Title: Small ribosomal subunit protein uS7 (RPS5), Candida albicans

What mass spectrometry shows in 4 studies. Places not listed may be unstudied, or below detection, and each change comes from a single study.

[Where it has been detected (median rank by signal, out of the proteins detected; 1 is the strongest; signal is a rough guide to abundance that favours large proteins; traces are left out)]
* cultured cells	no. 77 of 3600 (3 studies, 44 to 91)
* bone marrow-derived macrophages (Mus musculus with Candida albicans)	no. 190 of 9300 (1 study)

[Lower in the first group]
* Lee medium vs YNB minimal medium [Candida albicans SC5314 cells]: 2-fold (n=4)